Homo sapiens PMP2 – Myelin P2 protein

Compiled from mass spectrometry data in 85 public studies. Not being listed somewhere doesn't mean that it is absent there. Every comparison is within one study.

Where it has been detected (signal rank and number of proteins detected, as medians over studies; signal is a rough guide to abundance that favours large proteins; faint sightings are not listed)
- brainstem: rank 14 of 4000 (1 study)
- peripheral nerve: rank 6 of 450 (1 study)
- trigeminal ganglion: rank 15 of 2300 (1 study)
- sural nerve: rank 15 of 920 (1 study)
- white matter: rank 130 of 2000 (6 studies, 56 to 800)
- sensorimotor cortex: rank 170 of 3200 (1 study)
- tumor interstitial fluid: rank 170 of 2200 (1 study)
- olfactory bulb: rank 240 of 3300 (1 study)
- substantia nigra: rank 260 of 3200 (4 studies, 17 to 360)
- vestibular schwannoma: rank 120 of 530 (1 study)
- motor cortex: rank 320 of 3000 (1 study)
- medulla oblongata: rank 330 of 2900 (1 study)
- urinary bladder: rank 430 of 4600 (1 study)
- NP/inner annulus fibrosus: rank 220 of 990 (1 study)
- temporal artery: rank 570 of 4200 (1 study)
- CA1 region of hippocampus: rank 730 of 5300 (1 study)
- entorhinal cortex: rank 780 of 4800 (1 study)
- hippocampus: rank 750 of 4100 (4 studies, 570 to 950)
- brain: rank 830 of 4500 (4 studies, 210 to 1200)
- cerebral cortex: rank 920 of 5500 (5 studies, 130 to 1400)
- midbrain organoids: rank 1000 of 6300 (1 study)
- perirhinal cortex: rank 910 of 4900 (1 study)
- middle temporal gyrus: rank 760 of 3200 (1 study)
- pheochromocytoma cells: rank 900 of 3600 (1 study)
- thyroid: rank 690 of 1900 (1 study)
- prefrontal cortex: rank 1200 of 5100 (2 studies, 540 to 1900)
- frontal cortex: rank 1100 of 3700 (5 studies, 550 to 1300)
- occipital cortex: rank 1200 of 3800 (1 study)
- parietal cortex: rank 1200 of 3700 (1 study)
- LGG275 astrocytoma cells: rank 1400 of 5300 (1 study)
- aortic smooth muscle cells: rank 1500 of 5300 (1 study)
- dorsolateral prefrontal cortex: rank 1100 of 2800 (1 study)
- glioblastoma: rank 1500 of 5000 (4 studies, 190 to 7000)
- cerebellar cortex: rank 810 of 1500 (1 study)
- cerebellum: rank 1500 of 3700 (5 studies, 210 to 2000)
- high-grade glioma: rank 1400 of 3500 (2 studies, 1300 to 1600)
- premotor cortex: rank 1500 of 3700 (1 study)
- Purkinje cells: rank 1500 of 3400 (1 study)
- craniopharyngioma: rank 1900 of 5300 (1 study)
- occipital artery: rank 1800 of 4200 (1 study)
- amygdala: rank 1200 of 1700 (1 study)
- meninges: rank 1600 of 2800 (2 studies, 1100 to 2000)
- glioblastoma tumor: rank 1700 of 3100 (1 study)
- head and neck squamous cell carcinoma tumor: rank 3100 of 9200 (1 study)
- temporal lobe: rank 2000 of 3800 (1 study)
- temporal cortex: rank 2300 of 4800 (2 studies, 1800 to 2800)
- diffuse intrinsic pontine glioma cells: rank 2000 of 3800 (1 study)
- iPSC-derived macrophages: rank 3800 of 9100 (1 study)
- microglia: rank 4000 of 7200 (1 study)
- cortical organoids: rank 3400 of 4800 (1 study)
- WM239A cells: rank 4100 of 7200 (1 study)
- melanoma: rank 4200 of 7300 (1 study)
- iPSC-derived astrocytes: rank 3600 of 5200 (1 study)
- skin: rank 3800 of 5400 (1 study)
- HCT116 cells: rank 6300 of 11000 (1 study)
- SK-MEL-28 cells: rank 6300 of 11000 (1 study)
- lung: rank 5900 of 8800 (1 study)

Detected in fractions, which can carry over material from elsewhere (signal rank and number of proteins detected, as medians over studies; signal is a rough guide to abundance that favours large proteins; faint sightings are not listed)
- brain white matter, myelin: rank 48 of 4600 (1 study)
- spinal cord, synaptoneurosomes: rank 69 of 5500 (1 study)
- substantia nigra, neuromelanin granules: rank 69 of 1800 (1 study)
- cingulate gyrus, sarkosyl-insoluble fraction: rank 110 of 1100 (1 study)
- brain, sarkosyl-insoluble fraction: rank 200 of 2500 (1 study)
- spinal cord, insoluble fraction: rank 120 of 690 (1 study)
- white matter, extracellular vesicles: rank 320 of 3500 (1 study)
- cerebral cortex, synaptoneurosomes: rank 540 of 5400 (1 study)
- hippocampus, RIPA buffer extract: rank 500 of 4200 (1 study)
- substantia nigra, synaptosomes: rank 260 of 1100 (1 study)
- frontal cortex, sarkosyl-insoluble fraction: rank 450 of 2100 (1 study)
- hippocampus, lysis buffer extract: rank 710 of 4300 (1 study)
- angular gyrus, Sarkosyl-soluble fraction: rank 1100 of 4000 (1 study)
- angular gyrus, sarkosyl-insoluble fraction: rank 2000 of 7500 (1 study)

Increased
- 10-week cortical organoids differentiated from human induced pluripotent stem cells vs human induced pluripotent stem cells (UCLiOO017-A-1 line); cortical organoids (IDMA medium) vs undifferentiated iPSCs: quantified only in IDMA organoid (n=3)
- frontal cortex tissue homogenates from human donors; cerebral amyloid angiopathy vs non-demented controls (Braak 0-3): 1.9× (n=5)
- formalin-fixed paraffin-embedded testis biopsies from men with azoospermia; Sertoli cell only syndrome vs obstructive azoospermia with normal spermatogenesis: 4.1× (n=9)

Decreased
- vastus lateralis muscle biopsies of sedentary adults with overweight or obesity; 8 weeks of endurance training (resting biopsy) vs baseline resting: 1.5× (n=25)
- human SK-MEL-2 melanoma cells; CDS2 knockout vs control sgRNA: 2.4× (n=4)
- laser-microdissected formalin-fixed post-mortem human brain tissue; MS chronic inactive lesion vs control white matter: 2.8× (n=3)

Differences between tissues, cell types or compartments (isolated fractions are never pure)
- extracellular vesicles isolated by density gradient from postmortem brain tissue of individuals with Alzheimer's disease; density fraction 4 (endo-lysosomal-enriched EVs) vs fraction 1 (plasma membrane-enriched EVs): 3.4× lower (n=8)
- extracellular vesicles isolated by density gradient from postmortem brain tissue of individuals with Alzheimer's disease; density fraction 7 (mitochondria-enriched EVs) vs fraction 4 (endo-lysosomal-enriched EVs): 1.5× lower (n=8)
- extracellular vesicles isolated by density gradient from postmortem brain tissue of individuals with Alzheimer's disease; density fraction 8 vs fraction 1: 7.1× lower (n=5)
- cortical brain tissue of healthy adult humans; isolated cerebral vessels vs bulk cortical tissue: 17× lower (n=4)
- sorted cells of the IDH1-mutant astrocytoma-derived line LGG275 after growth factor withdrawal; CD44-negative GLAST-negative oligodendrocyte-like cells vs CD44-positive GLAST-positive astrocyte-like cells: 2.6× higher (n=3)
- laser-microdissected formalin-fixed post-mortem human brain tissue; white matter vs cortex in control brain: 22× higher (n=3)